== Caenorhabditis elegans CELE_K06A9.1 – VWFA domain-containing protein ==

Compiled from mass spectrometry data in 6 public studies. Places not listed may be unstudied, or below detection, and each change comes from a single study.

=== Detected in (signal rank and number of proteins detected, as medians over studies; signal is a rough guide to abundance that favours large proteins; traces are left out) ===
• whole animal | rank 3400 of 6000 (1 study)
• young adult | rank 3300 of 5400 (1 study)
• whole organism | rank 3100 of 4500 (1 study)

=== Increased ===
• UV-B (60 mJ/cm2, 6 h) vs mock treatment [whole L1 larvae of Caenorhabditis elegans (wild type N2)]: 1.8-fold (n=5)
• UV-B (60 mJ/cm2, 6 h) vs mock treatment [whole L1 larvae of Caenorhabditis elegans lin-52(n771) mutants]: 1.7-fold (n=5)
• day 5 vs day 1 of adulthood, wild type [whole adult C. elegans worms]: 1.7-fold (n=4)
• day 15 vs day 1 of adulthood, wild type [whole adult C. elegans worms]: 1.7-fold (n=4)

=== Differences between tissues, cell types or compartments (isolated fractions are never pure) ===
• gonad vs intestine, tissue pooled from five worms [Caenorhabditis elegans]: quantified only in intestine, 5 worms (n=4)